== CELE_T02H6.11, Cytochrome b-c1 complex subunit 7 in Caenorhabditis elegans ==

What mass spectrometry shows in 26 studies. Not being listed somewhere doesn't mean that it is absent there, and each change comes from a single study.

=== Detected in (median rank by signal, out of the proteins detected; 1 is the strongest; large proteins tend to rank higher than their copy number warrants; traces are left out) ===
young adult; no. 340 of 4900 (3 studies, 180 to 2000)
whole organism; no. 320 of 4100 (6 studies, 250 to 1500)
whole body; no. 390 of 4900 (6 studies, 210 to 560)
larva; no. 380 of 3300 (1 study)
dauer larva; no. 390 of 3100 (1 study)
intestine; no. 350 of 2100 (1 study)
L4 larva; no. 320 of 1700 (1 study)
whole animal; no. 730 of 5000 (3 studies, 560 to 920)
adult worm; no. 490 of 2100 (1 study)
gonad; no. 600 of 2500 (1 study)
whole worm; no. 720 of 1400 (1 study)
embryo; no. 1300 of 1900 (1 study)

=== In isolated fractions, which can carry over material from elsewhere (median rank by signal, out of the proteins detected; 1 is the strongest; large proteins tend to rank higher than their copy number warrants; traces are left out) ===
whole animal, polysomes; no. 120 of 2900 (1 study)
whole-animal lysate, soluble fraction; no. 600 of 4000 (1 study)
whole animal, insoluble fraction; no. 1000 of 3900 (1 study)

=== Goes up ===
polysome fraction of Caenorhabditis elegans | GCN1 mutant vs wild type, young | 1.6x (n=3)
insoluble protein aggregates from Caenorhabditis elegans | day 6 vs day 0, wild type | 1.9x (n=3)
insoluble fraction of lysate from non-synchronized hsp-17 deletion Caenorhabditis elegans heated at 37 °C | added Sip1 vs no added chaperone | 5.7x (n=4)

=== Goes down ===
single whole adult Caenorhabditis elegans worms | adult day 10 vs adult day 5 | 1.6x (n=10)
whole adult C. elegans worms | day 5 vs day 1 of adulthood, wild type | 1.8x (n=4)
whole adult C. elegans worms | day 15 vs day 1 of adulthood, wild type | 2x (n=4)

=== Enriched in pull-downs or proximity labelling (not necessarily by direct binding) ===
immunoprecipitates from wild-type Caenorhabditis elegans at day 5 of adulthood | anti-Lys48-linked polyubiquitin IP vs anti-FLAG control IP | quantified only in K48 polyUb IP (n=3)

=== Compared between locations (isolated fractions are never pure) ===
Caenorhabditis elegans | gonad vs intestine, single-worm tissue | 2.5x lower (n=6)
Caenorhabditis elegans | gonad vs intestine, tissue pooled from five worms | 4.4x lower (n=4)
Caenorhabditis elegans | gonad vs intestine | 3x lower (n=3)